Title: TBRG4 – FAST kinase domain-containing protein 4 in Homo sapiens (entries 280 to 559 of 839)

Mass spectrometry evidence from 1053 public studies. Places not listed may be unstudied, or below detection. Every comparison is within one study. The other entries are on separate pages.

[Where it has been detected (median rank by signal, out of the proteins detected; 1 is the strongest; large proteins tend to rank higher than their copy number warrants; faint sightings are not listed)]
• iPSC-derived endothelial cells; #1900 of 6700 (1 study)
• MDA-MB-231-LM2 cells; #1700 of 5600 (1 study)
• SUM159PT cells; #1700 of 5600 (5 studies, 930 to 3200)
• HL-60 cells; #1700 of 5500 (4 studies, 490 to 2100)
• SUIT-2.028 cells; #980 of 1700 (1 study)
• VCaP cells; #1900 of 6300 (2 studies, 1100 to 2600)
• SK-N-SH cells; #1400 of 3300 (1 study)
• cervical squamous cell carcinoma cells; #1900 of 6300 (1 study)
• pancreatic neuroendocrine neoplasm; #2000 of 7000 (1 study)
• neuroblastoma cells; #1500 of 3800 (1 study)
• lymphoblastoid cells; #1400 of 3600 (2 studies, 1400 to 1500)
• prostate cancer organoids; #2000 of 7100 (1 study)
• left ventricle; #1700 of 5000 (5 studies, 1500 to 2300)
• OCI-Ly1 cells; #2100 of 7900 (1 study)
• SK-N-BE(2)-C cells; #1600 of 4700 (1 study)
• prostate cancer cells; #2000 of 7100 (3 studies, 820 to 2100)
• 2102Ep cells; #1300 of 3200 (1 study)
• NB1 cells; #2200 of 8300 (2 studies, 1500 to 2800)
• C-28/I2 cells; #1500 of 3800 (1 study)
• CD4+ T cells; #2100 of 7700 (2 studies, 1400 to 2800)
• iPSC-derived cardiomyocytes; #1900 of 6100 (6 studies, 1600 to 2800)
• head and neck squamous cell carcinoma tumor; #2300 of 9200 (1 study)
• liver metastasis; #2000 of 7000 (1 study)
• SaOS-2 cells; #1800 of 5400 (2 studies, 1400 to 2100)
• KGN cells; #1500 of 4100 (3 studies, 1400 to 2100)
• astrocytes (Homo sapiens with Human immunodeficiency virus 1 with Severe acute respiratory syndrome coronavirus 2); #1800 of 5600 (1 study)
• jejunal enteroids; #2000 of 6700 (1 study)
• NCI-H838 cells; #1400 of 3100 (1 study)
• limbal epithelial stem cells; #1600 of 4100 (1 study)
• K029A cells; #2000 of 6600 (1 study)
• ACHN cells; #1400 of 3400 (1 study)
• IMR-90 cells; #2100 of 7500 (1 study)
• patient-derived glioblastoma cells; #1600 of 4100 (1 study)
• Capan-2 cells; #1700 of 4900 (1 study)
• PC-3 and PC-3M cells; #1300 of 2600 (1 study)
• differentiated neural progenitor cells; #1900 of 5900 (1 study)
• RPMI-8226 cells; #1900 of 6200 (2 studies, 1900 to 2000)
• melanoma; #2100 of 7400 (2 studies, 2100 to 2200)
• JHOC-5 cells; #2100 of 6900 (2 studies, 1700 to 2500)
• astrocytes (Homo sapiens with Severe acute respiratory syndrome coronavirus 2); #1900 of 5600 (1 study)
• ChiPS4 cells; #1600 of 3900 (1 study)
• UMRC-2 cells; #1200 of 2400 (1 study)
• COR-L24 cells; #2300 of 8500 (1 study)
• HepaRG cells; #1200 of 2200 (3 studies, 1100 to 1400)
• DLD-1 cells; #1600 of 4200 (8 studies, middle half 1300 to 1800)
• intestinal organoid monolayers (Homo sapiens with microbial community); #2000 of 6300 (1 study)
• hepatocytes; #1600 of 4300 (6 studies, 1600 to 2300)
• Panc 10.05 cells; #1900 of 5500 (1 study)
• T cells; #1700 of 4400 (5 studies, 1100 to 2500)
• hTERT RPE-1 cells; #2200 of 7800 (2 studies, 2100 to 2300)
• NBL-S cells; #1600 of 3900 (1 study)
• kidney cortex; #1700 of 4600 (2 studies, 1500 to 2000)
• colorectal tumor; #1600 of 4000 (5 studies, 1100 to 2900)
• SK-N-SH cells (Homo sapiens with West Nile virus); #1400 of 3200 (1 study)
• iPSC-derived astrocytes (Homo sapiens with JC polyomavirus); #2200 of 7600 (1 study)
• HT-1080 cells; #1800 of 5000 (5 studies, 1100 to 2600)
• DU145 cells; #2000 of 6200 (2 studies, 1600 to 2400)
• HPAC cells; #2000 of 6100 (1 study)
• renal proximal tubular epithelial cells (Homo sapiens with BK polyomavirus); #2200 of 7500 (1 study)
• Hs 578T cells; #1900 of 5600 (2 studies, 1100 to 2700)
• MM.1S cells; #1900 of 5600 (8 studies, middle half 1600 to 2200)
• mature monocyte-derived dendritic cells (Homo sapiens with human herpesvirus 1); #1600 of 3800 (1 study)
• HFF-1 cells (Homo sapiens with Human betaherpesvirus 5); #1800 of 5100 (1 study)
• pericytes; #2100 of 6500 (1 study)
• LGG275 astrocytoma cells; #1900 of 5300 (1 study)
• urothelial tumor cells; #1600 of 3700 (1 study)
• renal proximal tubular epithelial cells; #2300 of 7500 (1 study)
• SQ20B cells; #1500 of 3200 (1 study)
• cholangiocytes; #2300 of 7500 (1 study)
• H9 embryonic stem cells; #1800 of 4600 (1 study)
• colon goblet cells; #2200 of 6800 (1 study)
• MNT-1 cells; #2000 of 5800 (2 studies, 1300 to 2700)
• A431 cells; #2300 of 7900 (3 studies, 710 to 3000)
• RPE1 cells; #1800 of 4600 (3 studies, 1700 to 2600)
• 1411H cells; #1200 of 2100 (1 study)
• P12-ICHIKAWA cells; #1500 of 3300 (1 study)
• iPSC-derived microglia; #2200 of 6700 (2 studies)
• liver sinusoidal endothelial cells; #2200 of 6800 (1 study)
• iPSC-derived cardiomyocyte differentiation culture; #1800 of 4400 (1 study)
• primary hepatocytes; #2000 of 5400 (2 studies, 1900 to 2000)
• SK-N-SH cells (Homo sapiens with Severe acute respiratory syndrome coronavirus 2); #1800 of 4600 (1 study)
• HLE-B3 cells; #1800 of 4600 (1 study)
• placenta barrier model; #2200 of 7000 (1 study)
• mature monocyte-derived dendritic cells (Homo sapiens with human herpesvirus 2); #1700 of 3800 (1 study)
• cancer-associated fibroblasts; #2200 of 6700 (2 studies, 1500 to 2900)
• CD8+ T cells; #1400 of 2800 (2 studies, 1300 to 1500)
• Panc-1 cells; #2100 of 6200 (6 studies, 410 to 2700)
• THP-1 cells; #2100 of 5900 (13 studies, middle half 1500 to 2500)
• H441 cells; #2300 of 7600 (3 studies, 1800 to 2600)
• blastocyst; #2100 of 5800 (1 study)
• mature monocyte-derived dendritic cells; #1700 of 3800 (1 study)
• HFFF2 cells (Homo sapiens with Human betaherpesvirus 5); #2200 of 6800 (1 study)
• C3A cells; #1600 of 3400 (1 study)
• DKFZ-BT66 cells; #2100 of 5700 (1 study)
• paraganglioma; #1600 of 3500 (1 study)
• MDA-MB-435 cells; #1200 of 2000 (1 study)
• RC-K8 cells; #2400 of 7800 (1 study)
• SW480 and SW620 cells; #1600 of 3700 (1 study)
• iPSC-derived neural cells; #2500 of 8300 (1 study)
• HSC-6 cells; #1600 of 3200 (1 study)
• HUVEC; #2200 of 6500 (5 studies, 1800 to 4300)
• iPSC-derived neurons; #2200 of 6800 (6 studies, 1100 to 4700)
• PL45 cells; #1400 of 2500 (1 study)
• HCT-15 cells; #2000 of 5400 (1 study)
• THP-1 cells (Homo sapiens with Semliki Forest virus); #1900 of 4900 (1 study)
• SK-N-SH cells (Homo sapiens with Japanese encephalitis virus); #1600 of 3200 (1 study)
• prefrontal cortex; #2500 of 8500 (1 study)
• monocyte-derived mature dendritic cells (Homo sapiens with Human alphaherpesvirus 1); #1700 of 3900 (1 study)
• KBM-7 cells; #2400 of 7500 (1 study)
• NIH:OVCAR-3 cells; #1900 of 4900 (1 study)
• HFE cells; #1100 of 1700 (1 study)
• esophagus; #2100 of 5900 (2 studies, 2100 to 2200)
• SW1990 cells; #2300 of 7000 (1 study)
• 2-cell embryo; #2200 of 6100 (1 study)
• urothelial tumoroids; #1700 of 3800 (1 study)
• SEM cells; #2500 of 8100 (1 study)
• Ishikawa cells; #2100 of 5400 (2 studies, 2000 to 2100)
• triple-negative breast cancer cells; #1300 of 2300 (1 study)
• pericytes (Homo sapiens with Human immunodeficiency virus 1 with Severe acute respiratory syndrome coronavirus 2); #2300 of 6500 (1 study)
• THP-1 macrophages (Homo sapiens with Vaccinia virus); #2400 of 7200 (1 study)
• hematopoietic stem cells; #1700 of 3500 (1 study)
• A375R cells; #2100 of 5600 (1 study)
• CCRF-CEM cells; #1700 of 3600 (1 study)
• H1944 cells; #1500 of 2700 (1 study)
• lung; #2700 of 8800 (3 studies, 2200 to 5100)
• TEX cells; #2300 of 6800 (1 study)
• ARPE-19 cells; #2300 of 6600 (2 studies, 2000 to 2700)
• ALL-SIL cells; #1600 of 3300 (1 study)
• KURAMOCHI cells; #2000 of 5100 (1 study)
• LP-1 cells; #2600 of 8100 (1 study)
• pericytes (Homo sapiens with Severe acute respiratory syndrome coronavirus 2); #2300 of 6500 (1 study)
• glioblastoma primary cells; #1600 of 3200 (1 study)
• kidney; #1800 of 3900 (5 studies, 1800 to 2200)
• hESC-derived organoids; #2400 of 7200 (1 study)
• cultured adipocytes; #2200 of 6000 (1 study)
• colorectal adenoma; #2100 of 5200 (2 studies, 1900 to 2300)
• colon; #1900 of 4400 (5 studies, 1800 to 2400)
• U251 cells; #2400 of 6600 (2 studies, 2000 to 2700)
• CD8+ CAR-T cells; #2300 of 6400 (1 study)
• WPMY-1 cells; #1600 of 3100 (1 study)
• adrenal medulla; #1400 of 2400 (1 study)
• BJ fibroblasts; #1500 of 2500 (1 study)
• Hs 766T cells; #1500 of 2700 (1 study)
• C1R cells; #1400 of 2200 (1 study)
• left ventricle myocardium; #1500 of 2700 (2 studies, 1200 to 1900)
• left atrium; #2100 of 5300 (1 study)
• MOLT-16 cells; #1700 of 3400 (1 study)
• colon mucosa; #1800 of 3700 (4 studies, 1400 to 2300)
• germinal vesicle oocytes; #2300 of 6000 (1 study)
• Ewing sarcoma xenograft tumors (Homo sapiens with Mus musculus); #2200 of 5600 (1 study)
• breast cell lines; #1400 of 2300 (1 study)
• bone marrow mesenchymal progenitor cells; #1700 of 3500 (1 study)
• activated CD4+ T cells; #1700 of 3400 (1 study)
• HUVEC-CS cells; #2300 of 5900 (1 study)
• AML blasts; #2300 of 5800 (2 studies, 2000 to 2500)
• AC16 cells (Homo sapiens with Severe acute respiratory syndrome coronavirus 2); #2000 of 4400 (1 study)
• EBC-1 cells; #2500 of 7100 (1 study)
• temporal artery; #1900 of 4200 (1 study)
• OPM-2 cells; #2700 of 8100 (1 study)
• CD34+ bone marrow cells; #1900 of 4100 (1 study)
• iPSC-derived neuronal cells; #2600 of 7600 (1 study)
• hepatic stellate cells; #2400 of 6400 (1 study)
• HBEC3-KT cells; #2100 of 4600 (1 study)
• astrocytes; #2100 of 4800 (2 studies, 1700 to 2500)
• fibroblasts; #2300 of 5700 (6 studies, 1000 to 4700)
• HEK293A cells; #2000 of 4400 (1 study)
• MOLT-4 cells; #2300 of 5600 (2 studies, 2100 to 2500)
• HMC3 cells; #2700 of 8100 (2 studies, 2000 to 3500)
• PNT1A cells; #2200 of 5300 (1 study)
• Huh7 xenograft tumor (Homo sapiens with Mus musculus); #2000 of 4400 (1 study)
• Caki-1 cells; #1800 of 3400 (1 study)
• HCC1937 cells; #2000 of 4100 (1 study)
• colon cancer cells; #2400 of 6100 (1 study)
• UM-UC-3 cells; #2000 of 4100 (2 studies, 1600 to 2300)
• SU-DIPGXIII cells; #1600 of 2600 (1 study)
• endometrium; #2000 of 4000 (1 study)
• intracellular in epithelial cells (Pseudomonas aeruginosa with Homo sapiens); #2000 of 4200 (1 study)
• LPS141 cells; #2600 of 6600 (1 study)
• NCI-H929 cells; #2900 of 8500 (1 study)
• kidney tubules; #2200 of 5000 (1 study)
• HPDE cells; #1600 of 2500 (1 study)
• urothelial cells; #2700 of 7500 (1 study)
• Patu-T cells; #1700 of 2800 (1 study)
• right atrial appendage; #2000 of 3900 (1 study)
• umbilical vein endothelial cells; #2400 of 5600 (4 studies, 1600 to 2900)
• monocyte-derived mature dendritic cells; #2000 of 3900 (1 study)
• MDA-MB-415 cells; #2000 of 4000 (1 study)
• peripheral blood mononuclear cells; #2500 of 6100 (4 studies, 2100 to 3000)
• THP-1 macrophages; #2200 of 4800 (8 studies, middle half 1900 to 2500)
• keratinocytes; #2000 of 4100 (6 studies, 1300 to 3100)
• LN-229 cells; #1700 of 2900 (1 study)
• SUP-T1 cells; #1800 of 3100 (1 study)
• HSB-2 cells; #1900 of 3300 (1 study)
• urothelial cells (Homo sapiens with BK polyomavirus); #2800 of 7500 (1 study)
• hepatocyte spheroids; #1800 of 3200 (3 studies, 1200 to 2300)
• AMO-1 cells; #2300 of 5300 (1 study)
• left atrial appendage; #1500 of 2200 (1 study)
• epithelial cells; #1700 of 2900 (1 study)
• soleus muscle; #2200 of 4700 (2 studies, 1500 to 2900)
• EA.hy926 cells; #2900 of 7900 (2 studies, 2700 to 3100)
• bile duct; #2200 of 4600 (1 study)
• microglia; #2800 of 7200 (1 study)
• A431/CCKBR cells; #2000 of 3500 (1 study)
• A1847 cells; #2200 of 4400 (1 study)
• WaGa cells (Homo sapiens with Merkel cell polyomavirus); #2100 of 4200 (1 study)
• ovarian tumor; #2800 of 7300 (3 studies, 2300 to 3600)
• skin tumor; #2700 of 6500 (1 study)
• PEER cells; #1900 of 3400 (1 study)
• LNCaP AI cells; #2700 of 6700 (1 study)
• rectal cancer; #2100 of 4000 (1 study)
• EGI-1 cells; #2500 of 5800 (1 study)
• SNU-387 cells; #2600 of 6300 (2 studies, 2400 to 2900)
• jejunal enterocytes; #2600 of 6200 (1 study)
• DKFZ-BT40 cells; #2500 of 5600 (1 study)
• pancreatic tumor; #3000 of 8200 (2 studies, 2900 to 3200)
• MRC-5 cells (Homo sapiens with Simian adenovirus Y25 with Severe acute respiratory syndrome coronavirus 2); #2600 of 5900 (1 study)
• MO3.13 cells; #1900 of 3200 (1 study)
• skin organoid epidermis; #2800 of 7100 (1 study)
• diffuse intrinsic pontine glioma cells; #1700 of 2600 (1 study)
• MRC-5 cells; #2600 of 5900 (1 study)
• pancreatic stellate cells; #2200 of 4200 (1 study)
• monocyte-derived mature dendritic cells (Homo sapiens with Human alphaherpesvirus 2); #2100 of 3900 (1 study)
• SUIT-2 cells; #1700 of 2500 (1 study)
• SCC13 cells; #2200 of 4400 (1 study)
• skeletal muscle; #2400 of 4900 (2 studies, 2100 to 2600)
• LOUCY cells; #2100 of 3600 (1 study)
• myocardium; #1800 of 2800 (1 study)
• WM-266-4 cells; #1700 of 2500 (1 study)
• monocytes; #1800 of 2800 (1 study)
• vertebra bone marrow; #2500 of 5400 (1 study)
• pancreatic cancer cell lines; #2000 of 3500 (1 study)
• 143B cells; #2300 of 4500 (1 study)
• hippocampal graft (Homo sapiens with Mus musculus); #3000 of 7600 (1 study)
• right atrium; #2500 of 5200 (2 studies, 2400 to 2600)
• chronic lymphocytic leukemia cells; #1900 of 3000 (1 study)
• CD34+ hematopoietic stem/progenitor cells; #2900 of 7000 (1 study)
• skin-derived mast cells; #2200 of 4100 (1 study)
• leukemic stem/progenitor cells; #3100 of 7800 (1 study)
• iPSC-derived astrocytes; #2900 of 6800 (4 studies, 1600 to 3300)
• RPTEC/TERT1 cells; #2200 of 4000 (1 study)
• endothelial cells; #2300 of 4300 (1 study)
• NCI-H1650 cells; #2100 of 3300 (1 study)
• pancreatic duct-like organoids; #2600 of 5200 (2 studies, 2400 to 2700)
• mobilized peripheral blood CD34+ cells; #3200 of 8300 (1 study)
• testis; #2700 of 5700 (1 study)
• jejunal mucosa; #2900 of 6400 (1 study)
• foreskin fibroblasts; #3000 of 7200 (1 study)
• adrenal gland; #3000 of 6900 (2 studies, 1900 to 4100)
• LX-2 cells; #3100 of 7300 (2 studies, 2500 to 3700)
• skin fibroblasts; #2600 of 5100 (4 studies, 2300 to 3900)
• cerebral organoids; #3000 of 6800 (5 studies, 1600 to 3700)
• liver; #2500 of 4900 (15 studies, middle half 2100 to 2800)
• tumor; #2800 of 6200 (1 study)
• SK-OV-3 cells; #2500 of 4900 (2 studies, 2300 to 2800)
• monocytes (Homo sapiens with Zika virus); #1900 of 2800 (1 study)
• KARPAS-45 cells; #2100 of 3400 (1 study)
• heart; #2400 of 4200 (3 studies, 1400 to 2400)
• kidney endothelial cells; #3400 of 8500 (1 study)
• induced regulatory T cells; #2200 of 3500 (1 study)
• cortical organoids; #2600 of 4900 (4 studies, 1900 to 2900)
• lung endothelial cells; #3400 of 8500 (1 study)
• induced hepatocytes; #2800 of 5900 (1 study)
• cardiac organoids; #2700 of 5200 (2 studies, 2000 to 3400)
• Flp-In 293 cells; #3300 of 7700 (1 study)
• aortic endothelial cells; #3500 of 8600 (1 study)
• OMM2.5 cells; #2200 of 3400 (1 study)
• hepatocyte-like cells; #2100 of 3300 (1 study)
• blood outgrowth endothelial cells; #3400 of 8300 (1 study)
• HK-2 cells (Homo sapiens with Severe acute respiratory syndrome coronavirus 2); #2500 of 4300 (1 study)
• HFF-1 cells; #2800 of 5400 (3 studies, 2200 to 3100)
• brain endothelial cells; #3500 of 8500 (1 study)
• neural progenitor cells; #3300 of 7300 (3 studies, 3000 to 3600)
• HFF-1 cells (Homo sapiens with Monkeypox virus); #2100 of 3000 (1 study)
• monocyte-derived macrophages; #2900 of 5800 (5 studies, 2000 to 3500)
• TIG-3 cells; #3100 of 6700 (1 study)
• ovarian carcinoma; #2600 of 4400 (1 study)
• Merkel cell carcinoma xenograft tumor (Homo sapiens with Mus musculus); #4000 of 11000 (1 study)
• AGS cells; #2800 of 5300 (3 studies, 2700 to 3600)
• pancreatic islets; #3000 of 5800 (2 studies, 2100 to 3800)
• AML cells; #3000 of 6000 (3 studies, 1600 to 3100)